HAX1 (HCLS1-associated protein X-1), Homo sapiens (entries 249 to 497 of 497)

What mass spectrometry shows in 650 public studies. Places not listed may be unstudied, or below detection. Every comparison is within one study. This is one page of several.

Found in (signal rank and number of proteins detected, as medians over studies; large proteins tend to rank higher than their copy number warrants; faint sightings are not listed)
- H4 cells	#3100 of 5100 (1 study)
- MV4-11 cells	#3500 of 6700 (5 studies, 2800 to 4700)
- sperm	#3500 of 6800 (2 studies, 3300 to 3800)
- liver endothelial cells	#4000 of 8400 (1 study)
- AC16 cells	#3500 of 6500 (2 studies, 3000 to 3900)
- OCI-AML5 cells	#3300 of 5900 (1 study)
- Hep3B2.1-7 cells	#3500 of 6600 (1 study)
- K029A cells	#3500 of 6600 (1 study)
- aortic endothelial cells	#4000 of 8600 (1 study)
- iPSC-derived cardioids	#2900 of 4600 (1 study)
- NALM-6 cells	#3900 of 8100 (1 study)
- A673 cells	#3500 of 6300 (1 study)
- Calu-3 cells	#3800 of 7400 (2 studies, 3000 to 4500)
- soleus muscle	#3000 of 4700 (2 studies, 2400 to 3600)
- MelJuSo cells	#3600 of 6700 (1 study)
- HCT-15 cells	#3400 of 5900 (2 studies, 3100 to 3600)
- hippocampal graft (Homo sapiens with Mus musculus)	#3800 of 7600 (1 study)
- monocyte-derived macrophages	#3300 of 5700 (4 studies, 2200 to 3900)
- HUVEC-CS cells	#3400 of 5900 (1 study)
- germinal vesicle oocytes	#3400 of 6000 (1 study)
- VCaP cells	#3500 of 6300 (2 studies, 3400 to 3700)
- embryonic stem cells	#3800 of 7200 (5 studies, 2500 to 5400)
- Mono-Mac-6 cells	#3400 of 6000 (1 study)
- MCF7 and T47D cells	#3800 of 7400 (1 study)
- colon	#3400 of 5800 (2 studies, 2500 to 4300)
- U251 cells	#3600 of 6600 (2 studies)
- valve interstitial cells	#3900 of 7600 (1 study)
- double-positive cells	#3400 of 5800 (1 study)
- entorhinal cortex	#3100 of 4800 (1 study)
- Kasumi-1 cells	#3400 of 5900 (1 study)
- neurons	#3400 of 5800 (1 study)
- T cells	#3100 of 4900 (2 studies, 2900 to 3400)
- bladder cancer cell lines	#3100 of 4900 (1 study)
- SK-MEL-2 cells	#3600 of 6600 (1 study)
- ERα-CALUX cells	#3100 of 4700 (1 study)
- blood outgrowth endothelial cells	#4100 of 8300 (1 study)
- patient-derived tumoroids	#3700 of 6600 (1 study)
- iPSC-derived dopaminergic neurons	#4200 of 8800 (1 study)
- dermal fibroblasts	#3800 of 7100 (2 studies, 3300 to 4300)
- kidney endothelial cells	#4200 of 8500 (1 study)
- KG-1a cells	#3500 of 6000 (1 study)
- lung	#4500 of 9800 (2 studies, 3700 to 5300)
- Caco-2 cells	#3300 of 5200 (1 study)
- cardiac organoids	#3300 of 5200 (2 studies, 2500 to 4200)
- AsPC-1 cells	#3800 of 6700 (1 study)
- cardiac endothelial cells	#4200 of 8400 (1 study)
- skin organoid epidermis	#3900 of 7100 (1 study)
- OPM-2 cells	#4100 of 8100 (1 study)
- OCI-Ly1 cells	#4100 of 7900 (1 study)
- GAMG cells	#4000 of 7400 (1 study)
- LP-1 cells	#4200 of 8100 (1 study)
- A549-hACE2 cells (Homo sapiens with Severe acute respiratory syndrome coronavirus 2)	#3800 of 6700 (1 study)
- SK-N-BE(2) cells	#3700 of 6600 (2 studies, 2600 to 4900)
- Caco-2 cells (Homo sapiens with Severe acute respiratory syndrome coronavirus 2)	#3100 of 4500 (1 study)
- peripheral blood AML blasts	#3400 of 5500 (1 study)
- HPNE cells	#3300 of 4900 (1 study)
- mobilized peripheral blood CD34+ cells	#4200 of 8300 (1 study)
- breast	#3600 of 5900 (1 study)
- U1 cells (Homo sapiens with Human immunodeficiency virus 1)	#3800 of 6400 (1 study)
- Burkitt lymphoma tumor	#3300 of 4900 (1 study)
- RKO cells	#4000 of 7300 (3 studies, 3600 to 4600)
- BT-20 cells	#4300 of 8100 (1 study)
- HEL cells	#3500 of 5500 (1 study)
- kidney cortex	#3700 of 6200 (1 study)
- GSC456 glioblastoma stem cells	#4000 of 7000 (1 study)
- CD8+ CAR-T cells	#3800 of 6400 (1 study)
- LS1034 cells	#4200 of 7900 (1 study)
- bile duct	#3200 of 4600 (1 study)
- peripheral blood leukemia cells	#3500 of 5500 (1 study)
- colorectal cancer organoids	#3800 of 6300 (2 studies, 3600 to 4000)
- tumor pericytes	#3600 of 5600 (1 study)
- granulosa cells	#3400 of 5200 (2 studies, 3000 to 3900)
- ML-2 cells	#3600 of 5800 (1 study)
- MOLM-13 cells	#3600 of 5800 (3 studies, 1500 to 3800)
- A549 cells (Homo sapiens with Human adenovirus C serotype 5)	#3600 of 5600 (1 study)
- Hs 578T cells	#3600 of 5600 (2 studies, 3200 to 4000)
- HaCaT cells	#4400 of 8400 (3 studies, 3500 to 4600)
- glioma stem cells	#4400 of 8500 (2 studies, 3500 to 5300)
- SW1463 cells	#4500 of 8600 (1 study)
- exocrine pancreas parenchyma	#3700 of 5900 (1 study)
- OECM-1 cells	#3900 of 6700 (1 study)
- A549-hACE2 cells	#4000 of 6700 (1 study)
- LM2 cells	#4100 of 7100 (1 study)
- HCCLM3 cells	#3700 of 5800 (1 study)
- THP-1 cells (Homo sapiens with Semliki Forest virus)	#3400 of 4900 (1 study)
- midbrain organoids	#3900 of 6300 (1 study)
- OCI-AML2 cells	#3800 of 6100 (1 study)
- pelvis	#3600 of 5400 (1 study)
- NCI-H1568 cells	#4200 of 7200 (1 study)
- UM-UC-3 cells	#3600 of 5200 (1 study)
- white matter	#4100 of 6900 (1 study)
- cerebral organoids	#4000 of 6500 (4 studies, 3200 to 5200)
- kidney tubular epithelial cells	#4800 of 9200 (1 study)
- Ewing sarcoma cells	#4300 of 7300 (1 study)
- cultured breast cell line	#4200 of 6900 (1 study)
- SEM cells	#4500 of 8100 (1 study)
- leukemic stem/progenitor cells	#4400 of 7800 (1 study)
- colorectal tumor	#4500 of 8000 (2 studies, 3700 to 5300)
- HFFF2 cells (Homo sapiens with Human betaherpesvirus 5)	#4200 of 6800 (1 study)
- HUVEC	#4800 of 8900 (2 studies, 4300 to 5200)
- HCT116 cells	#4300 of 7400 (11 studies, middle half 4000 to 4700)
- kidney tubulointerstitium	#4200 of 6800 (1 study)
- microglia	#4300 of 7200 (1 study)
- differentiated neural progenitor cells	#3900 of 5900 (1 study)
- proximal tubular epithelial cells	#4000 of 6400 (1 study)
- IMR-90 cells	#4400 of 7500 (1 study)
- mesenchymal stem cells	#4300 of 7200 (2 studies, 3500 to 5100)
- DKFZ-BT40 cells	#3800 of 5600 (1 study)
- EOL-1 cells	#3900 of 5900 (1 study)
- pelvis bone marrow	#3800 of 5500 (1 study)
- telencephalic organoids	#3900 of 5900 (1 study)
- vertebra	#3900 of 5700 (1 study)
- BJ-5ta cells	#4100 of 6400 (1 study)
- vertebra bone marrow	#3800 of 5400 (1 study)
- 1BR3-hTERT cells	#4400 of 7400 (1 study)
- HPAC cells	#4100 of 6100 (1 study)
- melanoma cells	#4500 of 7400 (1 study)
- Ishikawa cells	#4300 of 6800 (1 study)
- AML cells	#4300 of 6600 (1 study)
- ovarian tumor	#4500 of 7300 (3 studies, 3800 to 5100)
- KBM-7 cells	#4600 of 7500 (1 study)
- colon goblet cells	#4400 of 6800 (1 study)
- iPSC-derived endothelial cells	#4400 of 6700 (1 study)
- MEL202 R625G-DEG cells	#4800 of 7900 (1 study)
- A-498 cells	#4600 of 7400 (1 study)
- pancreatic neuroendocrine neoplasm	#4500 of 7000 (1 study)
- cancer-associated fibroblasts	#4400 of 6700 (2 studies, 4400 to 4500)
- pericytes (Homo sapiens with Severe acute respiratory syndrome coronavirus 2)	#4400 of 6500 (1 study)
- GP2d cells	#4500 of 6700 (1 study)
- glioblastoma cells	#4600 of 7200 (3 studies, 2400 to 6000)
- EBC-1 cells	#4600 of 7100 (1 study)
- iPSC-derived neuronal cells	#4800 of 7600 (1 study)
- embryoid bodies	#5400 of 9500 (1 study)
- pericytes (Homo sapiens with Human immunodeficiency virus 1 with Severe acute respiratory syndrome coronavirus 2)	#4500 of 6500 (1 study)
- Calu-3 cells (Homo sapiens with Severe acute respiratory syndrome coronavirus 2)	#4800 of 7400 (3 studies, 3000 to 5100)
- cervical squamous cell carcinoma cells	#4400 of 6300 (1 study)
- Huh7 cells (Homo sapiens with SARS coronavirus)	#4500 of 6500 (1 study)
- JJN-3 cells	#5100 of 8400 (1 study)
- transplanted colon organoids	#4600 of 6700 (1 study)
- HT-29 cells	#5100 of 8300 (4 studies, 2200 to 5700)
- cholangiocytes	#4900 of 7500 (1 study)
- iPSC-derived retinal pigment epithelium	#5000 of 7600 (1 study)
- iPSC-derived neural cells	#5300 of 8300 (1 study)
- COR-L24 cells	#5700 of 8500 (1 study)
- foreskin fibroblasts	#5900 of 8800 (1 study)

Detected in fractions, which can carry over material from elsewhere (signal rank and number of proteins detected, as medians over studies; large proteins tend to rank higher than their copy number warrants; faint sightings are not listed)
- HEK293 cells, polysome fractions 9-10	#310 of 2900 (1 study)
- HEK293 cells, polysome fractions 11-20	#310 of 2300 (1 study)
- K562 cells, mitochondria	#400 of 3100 (1 study)
- HEK293T cells, mitochondria	#390 of 2800 (3 studies, 150 to 690)
- HEK293 cells, mitochondria	#450 of 2800 (7 studies, 280 to 1100)
- SHEP21N cells, membranes	#560 of 3200 (1 study)
- lung adenocarcinoma cell lines, membranes	#520 of 2200 (1 study)
- HAP1 cells, mitochondria	#610 of 2700 (1 study)
- ARH-77 cells, cell surface	#700 of 2500 (1 study)
- MDA-MB-231 cells, membranes	#940 of 4300 (1 study)
- Kelly cells, plasma membrane	#920 of 3400 (1 study)
- SH-SY5Y cells, mitochondria	#870 of 3000 (1 study)
- U2OS cells, mitochondria-enriched membranes	#1100 of 3900 (1 study)
- glioblastoma cells, mitochondria-associated membranes	#2200 of 7500 (1 study)
- IMR-90 cells, insoluble fraction	#2200 of 7300 (1 study)

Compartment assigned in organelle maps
- mitochondrion	U2OS cells, NCI-H1568 cells, NCI-H1975 cells, NCI-H2009 cells, Flp-In 293 cells, MRC-5 cells, fibroblasts, HFFF2 cells, liver, HEK293 cells, THP-1 cells, A549 cells

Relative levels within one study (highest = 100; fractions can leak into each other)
- prostate cancer cell lines 100, bone cancer cell lines 100, esophagus cancer cell lines 67, endometrium cancer cell lines 65, down to thyroid cancer cells 32
- PLB-985 cells 100, HL-60 cells 93, UT-7 cells 84, HEL92.1.7 cells 84, down to MM1 cells 36
- G-361 cells 100, SK-MEL-3 cells 92, SH-4 cells 81, A375 cells 72, down to SK-MEL-1 cells 43
- TT cells 100, SU.86.86 cells 96, KYSE-270 cells 67, COR-L24 cells 22
- Jurkat cells 100, HEK293T cells 96, SK-N-AS cells 31, CAL-33 cells 23
- SNU-182 cells 100, HuH-1 cells 98, PLC/PRF/5 cells 97, HepG2 cells 67, down to HuH-6 cells 46
- Jurkat cells 100, K562 cells 93, NCI-H1975 cells 83, MCF7 cells 80, down to SK-MEL-2 cells 32
- SNU-182 cells 100, HuH-1 cells 99, PLC/PRF/5 cells 97, HepG2 cells 67, down to Huh-6 cells 46
- CaOV3 cells 100, A2780 cells 75, OVSAHO cells 65, KURAMOCHI cells 52, down to SK-OV-3 cells 22
- fractions of neural stem cells: cytosol 100, whole 81, nucleus 40
- fractions of MDA-MB-231 cells: motile vesicles 100, blebbisomes 76, large extracellular vesicles 26, small extracellular vesicles 7

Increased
- 22Rv1 prostate cancer cells vs benign RWPE-1 cells, both in MEM, in human 22Rv1 prostate cancer cells vs human RWPE-1 benign prostate epithelial cells: 5× (n=3)
- osteogenic induction for 14 days vs growth medium (day 0), mock control cells, in human ASC/TERT1 adipose-derived mesenchymal stem cells carrying an empty vector: 1.8× (n=3)
- EBV infection (2 days) vs uninfected, in primary B cells isolated from human peripheral blood and cultured: 1.6× (n=3)
- EBV infection (4 days) vs uninfected, in primary B cells isolated from human peripheral blood and cultured: 2.3× (n=3)
- EBV infection (7 days) vs uninfected, in primary B cells isolated from human peripheral blood and cultured: 2.2× (n=3)
- EBV infection (14 days) vs uninfected, in primary B cells isolated from human peripheral blood and cultured: 2.1× (n=3)
- EBV infection (28 days) vs uninfected, in primary B cells isolated from human peripheral blood and cultured: 2.1× (n=3)
- conversion into adipocyte-like cells vs non-converted fibroblasts, in normal human dermal fibroblasts cultured in vitro: 2.8× (n=6)
- 30 days of differentiation vs undifferentiated stem cells, in human neocortex-derived neuroepithelial stem cell cultures: 2.1× (n=3)
- 60 days of differentiation vs undifferentiated stem cells, in human neocortex-derived neuroepithelial stem cell cultures: 2.2× (n=3)
- 90 days of differentiation vs undifferentiated stem cells, in human neocortex-derived neuroepithelial stem cell cultures: 2.4× (n=3)
- 120 days of differentiation vs undifferentiated stem cells, in human neocortex-derived neuroepithelial stem cell cultures: 1.5× (n=2)
- Httex1 72Q-GFP vs GFP alone, in urea-soluble insoluble fraction of human HEK293 cells transfected with huntingtin exon 1 constructs: 3.7× (n=3)
- AAV5 triple transfection (72 h) vs mock transfection, in human FreeStyle 293-F (HEK293) suspension cells: 1.6× (n=3)
- chronic heat stress 39 °C for 4 days vs 37 °C, Hsp90α knockout, in human HEK293T cells: 1.5× (n=3)
- MG132 vs DMSO in cysteine-free medium, in human HEK293T cells: 2.5× (n=4)
- HCMV infection (72 h) vs mock, in wild-type cells, in human HFF-1 foreskin fibroblasts: 1.6× (n=4)
- HCMV infection (48 h) vs mock, in ZAP knockout cells, in human HFF-1 foreskin fibroblasts: 1.9× (n=4)
- 10 µM DUBTAC A1 (48 h) vs DMSO, in human Huh7 cells: 1.5× (n=3)
- iPSC 201B7 vs parental dermal fibroblasts, in human induced pluripotent stem cells 201B7 vs human dermal fibroblasts HDF1388 in culture: 2.4× (n=3)
- day 60 vs day 5 of maturation, cTnC D65A mutant, in human iPSC-derived cardiomyocytes: 2.7× (n=3)
- day 17 of differentiation vs day 0 iPSCs, in human Ff-I01 iPSCs differentiated into hepatocyte-like cells in 2D culture: 2× (n=2)
- differentiation day 3 (72 h) vs proliferating myoblasts (day -1), in immortalized human KM155C25 skeletal muscle satellite cells: 1.4× (n=3)
- differentiation day 4 (96 h) vs proliferating myoblasts (day -1), in immortalized human KM155C25 skeletal muscle satellite cells: 1.4× (n=3)
- hepatocellular carcinoma tumor vs adjacent non-tumor tissue, in liver tissue from patients with hepatocellular carcinoma: 1.6× (n=124)
- MALAT1 knockdown vs negative control, in human LM3 hepatocellular carcinoma cells: 2.1× (n=3)
- LNCaP prostate cancer cells vs benign RWPE-1 cells, both in MEM, in human LNCaP prostate cancer cells vs human RWPE-1 benign prostate epithelial cells: 3.8× (n=3)
- formalin-fixed paraffin-embedded vs fresh frozen preservation, in WHO grade I meningioma tumour tissue from patients: 2.3× (n=8)
- PC3 prostate cancer cells vs benign RWPE-1 cells, both in MEM, in human PC3 prostate cancer cells vs human RWPE-1 benign prostate epithelial cells: 2.2× (n=3)
- 10 µM TBBPS vs DMSO (8 days), in in vitro differentiated human SGBS adipocytes: 2× (n=4)
- 10 µM TCBPA vs DMSO (8 days), in in vitro differentiated human SGBS adipocytes: 1.6× (n=4)
- retinoic acid in 10% FBS for 6 days vs undifferentiated, in human SH-SY5Y neuroblastoma cells: 1.6× (n=3)
- differentiation for 10 days vs undifferentiated, wild type, in human SH-SY5Y neuroblastoma cells: 1.9× (n=3)
- long-term endurance training vs untrained, in women, in vastus lateralis skeletal muscle of adult women: 1.5× (n=8)
- temozolomide for 3 days vs untreated, in human U251 glioblastoma cells under continuous temozolomide treatment: 1.6× (n=5)
- temozolomide for 6 days vs untreated, in human U251 glioblastoma cells under continuous temozolomide treatment: 1.9× (n=5)
- etoposide-resistant WERI-ETOR vs parental WERI-RB1, in human WERI-RB1 retinoblastoma cells: 1.5× (n=5)

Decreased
- PeS-9 (4 µM, 48 h) vs DMSO vehicle, in human 22Rv1 prostate cancer cells: 1.5× (n=3)
- 3D culture vs 2D culture, in human C3A hepatocellular carcinoma cells: 1.6× (n=3)
- SARS-CoV-2 infection (24 h) vs mock, in human Calu-3 cells: 1.5× (n=3)
- day 120 vs day 0 of differentiation, in human cerebral organoids derived from stem cells: 1.4× (n=4)
- cortical organoids (BrainPhys medium) vs undifferentiated iPSCs, in 10-week cortical organoids differentiated from human induced pluripotent stem cells vs human induced pluripotent stem cells (UCLiOO017-A-1 line): 1.7× (n=3)
- embryoid body differentiation vs undifferentiated stem cells, in embryoid bodies differentiated from human H9 embryonic stem cells vs human H9 embryonic stem cells: 1.4× (n=3)
- AIFM1 knockout vs wild type, in AIFM1 complex size-exclusion fractions (100-200 kDa) of lysates from human HEK293T cells: 1.6× (n=4)
- MERS-CoV infection (24 h) vs mock, in human Huh7 hepatoma cells: 1.4× (n=3)
- Zika virus infection vs mock, in empty-vector control cells, in human Huh7.5 hepatoma cells transduced with lentivirus: 4× (n=4)
- day 14 of neuronal induction vs undifferentiated iPSCs, in human iPSC-derived cells carrying doxycycline-inducible NGN2, cultured feeder-free: 1.6× (n=3)
- day 17 of differentiation vs day 0, in human induced pluripotent stem cells differentiated into keratinocytes in culture: 2.4× (n=5)
- day 7 of neuronal differentiation vs undifferentiated iPSCs, in human KOLF2.1J iPSCs differentiated into neurons in culture: 1.5× (n=5)
- day 21 of neuronal differentiation vs undifferentiated iPSCs, in human KOLF2.1J iPSCs differentiated into neurons in culture: 1.7× (n=5)
- day 28 of neuronal differentiation vs undifferentiated iPSCs, in human KOLF2.1J iPSCs differentiated into neurons in culture: 1.6× (n=5)
- H1N1 (MOI 5, 5 days) vs mock infection, in human iPSC-derived (KOLF2.1J) neurons differentiated for 21 days: 1.6× (n=3)
- HSV-1 (MOI 1, 5 days) vs mock infection, in human iPSC-derived (KOLF2.1J) neurons differentiated for 21 days: 1.7× (n=3)
- MYLIP knockdown vs non-targeting control, in lysosomes isolated by Lyso-IP from human K562 CRISPRi cells (total lysosomal extract): 1.3× (n=3)
- CL1-5 cell line vs CL1-0 cell line, in membrane proteins from human lung adenocarcinoma cell lines: 2.9× (n=3)
- STARD7 shRNA knockdown vs control shRNA, in human MCF7 breast cancer cells: 1.8× (n=3)
- long-term estrogen-deprived (LTED) vs parental, both serum-starved and unstimulated, in human MCF7 breast cancer cells: 1.5× (n=3)
- cisplatin-resistant vs cisplatin-sensitive, in human MDA-MB-231 triple-negative breast cancer cells: 3.9× (n=3)
- TR-57 (150 nM, 48 h) vs DMSO vehicle, in human MDA-MB-231 triple-negative breast cancer cells: 3.3× (n=11)
- 100 nM crenolanib vs DMSO control, in human MOLM-14 acute myeloid leukemia cells: 1.4× (n=3)
- BCL2 inhibitor (72 h) vs DMSO, in human high-grade serous ovarian cancer cells: 2.3× (n=3)
- STAU1 knockdown vs control, in human RD embryonal rhabdomyosarcoma cells: 1.7× (n=3)
- West Nile virus infection vs mock, in human SK-N-SH neuroblastoma cells: 1.9× (n=3)
- 500 nM decitabine vs untreated, in human SKOV3-IP1 ovarian cancer cells: 3.8× (n=3)
- Semliki Forest virus infection vs mock, in human THP-1 cells: 1.7× (n=4)
- DON plus prostratin vs untreated, in human U1 promonocytic cells latently infected with HIV-1: 1.4× (n=3)

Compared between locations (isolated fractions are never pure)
- membrane/organelle fraction vs cytosol, resting cells, in Homo sapiens CD4+ T cells: 3.6× higher (n=3)
- hepatic stellate cells vs hepatocytes, in Homo sapiens: 12× lower (n=3)
- HUVECs vs iPSCs, in Homo sapiens: 3.2× lower (n=3)
- KURAMOCHI vs CAOV3 cells, in Homo sapiens: 1.9× lower (n=6)
- liver sinusoidal endothelial cells vs hepatocytes, in Homo sapiens: 13× lower (n=3)
- MoVes vs small EVs, in extracellular vesicles from human MDA-MB-231 breast cancer cells: 13× higher (n=3)
- nucleus vs whole cell input, in human neural stem cells: 2× lower (n=4)
- nucleus vs cytosol, in human neural stem cells: 2.5× lower (n=4)
- hSYN1::dTomato+ neurons vs SOX2::EGFP+ progenitors at day 40, in Homo sapiens: 1.5× lower (n=3)
- PC3 vs 22RV1 cells, both vehicle controls in full medium, in Homo sapiens: 4.7× lower (n=2)

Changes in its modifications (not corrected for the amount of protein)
- S162 phosphorylation (O00165): USP7 inhibitor (4 h) vs untreated, in human retinal pigment epithelial cells: 1.5× higher (n=2)